**Uncharacterized protein isoform X1 (si:dkey-4e7.3), Danio rerio**

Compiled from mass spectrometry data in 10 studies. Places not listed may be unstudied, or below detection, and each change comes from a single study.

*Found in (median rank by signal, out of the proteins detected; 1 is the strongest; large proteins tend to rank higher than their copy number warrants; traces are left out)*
• liver  rank 430 of 3000 (2 studies, 330 to 540)
• sperm  rank 1100 of 4700 (1 study)
• gastrointestinal tract  rank 1000 of 1700 (1 study)
• larva  rank 2000 of 6000 (1 study)
• embryo  rank 2600 of 7700 (1 study)
• PAC2 cells  rank 2500 of 6400 (1 study)
• eye  rank 1800 of 2700 (1 study)
• atrium  rank 2600 of 5300 (1 study)
• ventricle  rank 2700 of 5000 (1 study)
• larval trunk  rank 3700 of 5700 (1 study)

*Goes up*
• zebrafish PAC2 embryonic cell line cultured cells; day 28 (late stationary phase) vs day 4 (early exponential phase): 1.9x (n=3)
• zebrafish PAC2 embryonic cell line cultured cells; day 18 (early stationary phase) vs day 7 (mid-exponential phase): 1.6x (n=3)